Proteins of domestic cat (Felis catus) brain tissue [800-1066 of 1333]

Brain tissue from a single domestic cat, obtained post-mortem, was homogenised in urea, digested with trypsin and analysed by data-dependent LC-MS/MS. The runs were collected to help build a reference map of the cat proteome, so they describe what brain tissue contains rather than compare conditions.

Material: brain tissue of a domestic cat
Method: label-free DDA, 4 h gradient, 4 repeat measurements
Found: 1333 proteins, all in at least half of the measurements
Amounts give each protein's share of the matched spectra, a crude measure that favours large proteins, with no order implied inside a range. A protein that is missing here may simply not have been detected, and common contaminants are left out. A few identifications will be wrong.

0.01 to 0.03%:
A0ABI7WDE1 (vesicle-fusing ATPase)
A0ABI7X151 (Ig-like domain-containing protein)
A0ABI7XRK5 (Neuropeptide Y)
A0ABI7XZX0 (Ig-like domain-containing protein)
A0ABI7Y275 (Ig-like domain-containing protein)
A0ABI7YKF6 (2-iminobutanoate/2-iminopropanoate deaminase)
A0ABI7YTM7 (Glutathione-disulfide reductase)
A0ABI7YU68 (HIT domain-containing protein)
A0ABI7Z5A2 (Mitochondrial import inner membrane translocase subunit)
A0ABI7ZHL7 (Casein kinase II subunit beta)
A0ABI7ZJQ6 (Phosphodiesterase 6D)
A0ABI7ZK00 (Galectin)
A0ABI7ZZQ4 (Isochorismatase domain containing 2)
A0ABI8AM20 (Tumor protein p63 regulated 1 like)
ABHD10 (Palmitoyl-protein thioesterase ABHD10, mitochondrial)
ABHD5 (EF-hand domain-containing protein)
ACAA1 (acetyl-CoA C-acetyltransferase)
ACADS (short-chain acyl-CoA dehydrogenase)
ACADSB (Short/branched chain specific acyl-CoA dehydrogenase, mitochondrial)
ACYP2 (Acylphosphatase)
ADGRL1 (Adhesion G protein-coupled receptor L1)
ADIRF (Adipogenesis regulatory factor)
AHSA1 (Activator of Hsp90 ATPase AHSA1-like N-terminal domain-containing protein)
AHSG (Alpha-2-HS-glycoprotein)
ALDH9A1 (Aldehyde dehydrogenase domain-containing protein)
ALYREF (RRM domain-containing protein)
ANKS1B (Ankyrin repeat and sterile alpha motif domain-containing protein 1B)
ANXA3 (Annexin)
ANXA5 (Annexin)
AP3B2 (AP-3 complex subunit beta)
AP3M2 (AP-3 complex subunit mu-2)
APEX1 (DNA-(apurinic or apyrimidinic site) endonuclease)
ARFGAP1 (Arf-GAP domain-containing protein)
ARHGAP1 (Rho GTPase activating protein 1)
ARHGAP44 (Rho GTPase activating protein 44)
ARL8B (ADP-ribosylation factor-like protein 8B)
ARRB1 (Beta-arrestin-1)
ASRGL1 (Isoaspartyl peptidase/L-asparaginase)
ATP2B3 (Calcium-transporting ATPase)
ATP2B4 (Calcium-transporting ATPase)
ATP5MC3 (RAB2A, member RAS oncogene family)
ATP5MF (ATP synthase F(0) complex subunit f, mitochondrial)
BAG6 (Large proline-rich protein BAG6)
BCAN (Brevican core protein)
BCAT1 (Branched-chain-amino-acid aminotransferase)
BDH2 (Dehydrogenase/reductase SDR family member 6)
C11orf97 (FeS cluster biogenesis domain-containing protein)
CACNB3 (Voltage-dependent L-type calcium channel subunit beta-3)
CACNB4 (Calcium voltage-gated channel auxiliary subunit beta 4)
CALB1 (Calbindin)
CALCOCO1 (Calcium-binding and coiled-coil domain-containing protein 1)
CANX (Calnexin)
CAPZA1 (F-actin-capping protein subunit alpha)
CAVIN1 (Caveolae associated protein 1)
CELF2 (RRM domain-containing protein)
CEP170B (FHA domain-containing protein)
CFAP36 (Cilia- and flagella-associated protein 36)
CHCHD3 (Coiled-coil-helix-coiled-coil-helix domain containing 3)
CHGB (Secretogranin-1)
CHMP4B (Charged multivesicular body protein 4B)
COL4A1 (Collagen IV NC1 domain-containing protein)
COPS3 (COP9 signalosome complex subunit 3)
COPS6 (COP9 signalosome complex subunit 6)
CRAT (Choline/carnitine acyltransferase domain-containing protein)
CSNK1D (non-specific serine/threonine protein kinase)
DCTN3 (Dynactin subunit 3)
DCTN4 (Dynactin subunit 4)
DCTN6 (Dynactin subunit 6)
DDX19A (RNA helicase)
DDX5 (Probable ATP-dependent RNA helicase DDX5)
DIRAS2 (DIRAS family GTPase 2)
DLG1 (Disks large homolog 1)
DNPEP (Aspartyl aminopeptidase)
DPP6 (A-type potassium channel modulatory protein DPP6)
DST (Dystonin)
E3UTY9 (Haptoglobin)
EIF3D (Eukaryotic translation initiation factor 3 subunit D)
EIF4A1 (RNA helicase)
EIF4B (RRM domain-containing protein)
EIF4E (Eukaryotic translation initiation factor 4E)
ELAPOR2 (LIM zinc-binding domain-containing protein)
ELAVL1 (ELAV-like protein)
EPHX2 (AB hydrolase-1 domain-containing protein)
ERP44 (Endoplasmic reticulum protein 44)
EZR (FERM domain-containing protein)
FAM177A1 (Family with sequence similarity 177 member A1)
FDXR (NADPH:adrenodoxin oxidoreductase, mitochondrial)
FKBP2 (peptidylprolyl isomerase)
FKBP3 (peptidylprolyl isomerase)
FMR1 (Fragile X messenger ribonucleoprotein 1)
FUBP1 (K Homology domain-containing protein)
GANAB (Glucosidase II alpha subunit)
GAS7 (Growth arrest specific 7)
GET3 (ArsA/GET3 Anion-transporting ATPase-like domain-containing protein)
GIT1 (Arf-GAP domain-containing protein)
GLRX3 (Thioredoxin domain-containing protein)
GMPR (GMP reductase)
GNA11 (Guanine nucleotide-binding protein subunit alpha)
GNAZ (G protein subunit alpha z)
GNPDA2 (Glucosamine-6-phosphate isomerase)
GPD1L (Glycerol-3-phosphate dehydrogenase)
GPM6A (Neuronal membrane glycoprotein M6-a)
GPS1 (PCI domain-containing protein)
GPSM1 (G protein signaling modulator 1)
GRK2 (G protein-coupled receptor kinase)
GRSF1 (G-rich RNA sequence binding factor 1)
GSK3A ([tau protein] kinase)
GSPT1 (Tr-type G domain-containing protein)
H2AZ2 (Histone H2A)
H2BC18 (Histone H2B)
HABP4 (Hyaluronan/mRNA-binding protein domain-containing protein)
HDGF (PWWP domain-containing protein)
HMGCS1 (Hydroxymethylglutaryl-CoA synthase)
HNRNPF (RRM domain-containing protein)
HNRNPUL2 (Uncharacterized protein)
HSPG2 (Heparan sulfate proteoglycan 2)
ILF2 (DZF domain-containing protein)
ISCU (NIF system FeS cluster assembly NifU N-terminal domain-containing protein)
ITSN1 (Intersectin 1)
KATNAL1 (Multifunctional fusion protein)
KCTD16 (BTB domain-containing protein)
KGD4 (Alpha-ketoglutarate dehydrogenase subunit 4)
KHSRP (K Homology domain-containing protein)
KIAA1217 (Actin interacting protein 3-like C-terminal domain-containing protein)
KIF1A (plus-end-directed kinesin ATPase)
KIF2A (Kinesin-like protein)
LDHD (D-lactate dehydrogenase (cytochrome))
LIAS (Lipoyl synthase, mitochondrial)
LLGL1 (Lethal giant larvae homologue 2 domain-containing protein)
LOC101086605 (Cathepsin L1)
LOC123385946 (UBC core domain-containing protein)
MAP1LC3A (Microtubule associated protein 1 light chain 3 alpha)
MAPK8IP3 (Mitogen-activated protein kinase 8 interacting protein 3)
MAPRE1 (End-binding protein 1)
MCCC1 (Methylcrotonoyl-CoA carboxylase 1)
MCCC2 (methylcrotonoyl-CoA carboxylase)
ME2 (Malic enzyme)
MLF2 (Myeloid leukemia factor 2)
MMUT (Methylmalonyl-CoA mutase, mitochondrial)
MOG (Myelin-oligodendrocyte glycoprotein)
MPI (Mannose-6-phosphate isomerase)
MPP1 (55 kDa erythrocyte membrane protein)
MRPL12 (Large ribosomal subunit protein bL12 oligomerization domain-containing protein)
MYEF2 (RRM domain-containing protein)
NAXE (NAD(P)H-hydrate epimerase)
NCKIPSD (SH3 domain-containing protein)
NDEL1 (Nuclear distribution protein nudE-like 1)
NDRG4 (NDRG family member 4)
NDUFS7 (NADH dehydrogenase [ubiquinone] iron-sulfur protein 7, mitochondrial)
NECAP1 (Adaptin ear-binding coat-associated protein 1)
NPLOC4 (NPL4 homolog, ubiquitin recognition factor)
NPTXR (Pentraxin (PTX) domain-containing protein)
NRXN3 (Neurexin 3)
NUDCD3 (CS domain-containing protein)
NUDT21 (Cleavage and polyadenylation specificity factor subunit 5)
NUDT3 (diphosphoinositol-polyphosphate diphosphatase)
PACSIN2 (Protein kinase C and casein kinase substrate in neurons 2)
PALM (Paralemmin-1)
PBDC1 (Polysaccharide biosynthesis domain-containing protein)
PCDH1 (Cadherin domain-containing protein)
PCSK1N (Proprotein convertase subtilisin/kexin type 1 inhibitor)
PCYT2 (ethanolamine-phosphate cytidylyltransferase)
PDK3 (Protein-serine/threonine kinase)
PEPD (Xaa-Pro dipeptidase)
PEX5L (Peroxisomal biogenesis factor 5 like)
PFDN1 (Prefoldin subunit 1)
PIP4K2B (PIPK domain-containing protein)
PLCXD3 (Phosphatidylinositol-specific phospholipase C X domain-containing protein)
PMPCB (Mitochondrial-processing peptidase subunit beta)
PPIB (Peptidyl-prolyl cis-trans isomerase)
PPM1F (PPM-type phosphatase domain-containing protein)
PPME1 (Protein phosphatase methylesterase 1)
PPP1R1B (Protein phosphatase 1 regulatory subunit 1B)
PPP3CB (Serine/threonine-protein phosphatase)
PPP5C (Serine/threonine-protein phosphatase)
PPT1 (Palmitoyl-protein thioesterase 1)
PRELP (LRRNT domain-containing protein)
PRKACB (cAMP-dependent protein kinase)
PRKCA (Protein kinase C)
PRPS2 (ribose-phosphate diphosphokinase)
PSIP1 (PC4 and SFRS1-interacting protein)
PSMB1 (Proteasome subunit beta)
PSMD13 (26S proteasome non-ATPase regulatory subunit 13)
PSMD8 (26S proteasome non-ATPase regulatory subunit 8)
PSME1 (Proteasome activator complex subunit 1)
PTBP1 (Polypyrimidine tract-binding protein 1)
PTBP2 (RRM domain-containing protein)
PTGDS (Prostaglandin-H2 D-isomerase)
PTGES3 (Prostaglandin E synthase 3)
PTPN11 (Tyrosine-protein phosphatase non-receptor type)
QKI (KH domain-containing RNA-binding protein QKI)
RAB10 (small monomeric GTPase)
RAB3C (Ras-related protein Rab-3)
RANBP1 (RanBD1 domain-containing protein)
RAP1GAP2 (Rap-GAP domain-containing protein)
RBM14 (RRM domain-containing protein)
RCN2 (EF-hand domain-containing protein)
RDH13 (Retinol dehydrogenase 13)
RHOB (Ras homolog family member B)
RILPL1 (RILP-like protein 1)
RND2 (Small ribosomal subunit protein eS28)
RNH1 (Ribonuclease inhibitor)
ROGDI (Protein rogdi homolog)
RPLP0 (Large ribosomal subunit protein uL10)
RPS12 (40S ribosomal protein S12)
RPS2 (Small ribosomal subunit protein uS5)
RPS24 (40S ribosomal protein S24)
RTN3 (Reticulon)
RUVBL1 (RuvB-like helicase)
S100A11 (Protein S100)
SCAI (Protein SCAI)
SCG3 (Secretogranin-3)
SCRN3 (Secernin 3)
SERBP1 (Hyaluronan/mRNA-binding protein domain-containing protein)
SERPINB10 (Serpin B10)
SET (SET nuclear proto-oncogene)
SEZ6L2 (Seizure related 6 homolog like 2)
SFXN1 (Sideroflexin-1)
SH3KBP1 (SH3 domain-containing protein)
SLC25A11 (Solute carrier family 25 member 11)
SLC25A18 (Solute carrier family 25 member 18)
SLC25A4 (ADP/ATP translocase)
SLC3A2 (Glycosyl hydrolase family 13 catalytic domain-containing protein)
SLC9A3R1 (Na(+)/H(+) exchange regulatory cofactor NHE-RF)
SMS (PABS domain-containing protein)
SNPH (Syntaphilin)
SNRPB (Small nuclear ribonucleoprotein-associated protein)
SNRPD1 (Small nuclear ribonucleoprotein Sm D1)
SNRPD2 (Small nuclear ribonucleoprotein Sm D2)
SNRPD3 (Small nuclear ribonucleoprotein Sm D3)
SNRPG (Small nuclear ribonucleoprotein G)
SNX12 (PX domain-containing protein)
SNX3 (Sorting nexin-3)
SNX5 (Sorting nexin 5)
SNX6 (PX domain-containing protein)
SORD (Sorbitol dehydrogenase)
SPTBN4 (Spectrin beta chain)
SRGAP3 (SLIT-ROBO Rho GTPase activating protein 3)
SRSF1 (RRM domain-containing protein)
SSBP1 (Single-stranded DNA-binding protein, mitochondrial)
STARD10 (START domain-containing protein)
STK24 (non-specific serine/threonine protein kinase)
STOML2 (Band 7 domain-containing protein)
STRN (Striatin N-terminal domain-containing protein)
STUB1 (E3 ubiquitin-protein ligase CHIP)
STX7 (Syntaxin-7)
SV2A (Synaptic vesicle glycoprotein 2A)
SYNGAP1 (Synaptic Ras GTPase activating protein 1)
SYT12 (C2 domain-containing protein)
TARDBP (TAR DNA-binding protein 43)
TCEB1 (Elongin-C)
TIMM13 (Mitochondrial import inner membrane translocase subunit)
TMOD1 (Tropomodulin 1)
TOMM22 (Mitochondrial import receptor subunit TOM22 homolog)
TPT1 (Translationally-controlled tumor protein)
TRA2B (RRM domain-containing protein)
TRAP1 (Histidine kinase/HSP90-like ATPase domain-containing protein)
TRIM28 (Tripartite motif containing 28)
TSNAX (Translin associated factor X)
TXNDC5 (protein disulfide-isomerase)
UBE2D2 (Ubiquitin conjugating enzyme E2 D2)
UBQLN1 (Ubiquitin-like domain-containing protein)
UBXN6 (UBX domain-containing protein)
UROD (Uroporphyrinogen decarboxylase)
VAT1 (Enoyl reductase (ER) domain-containing protein)
WDR13 (WD repeat domain 13)
WDR48 (WD repeat-containing protein 48)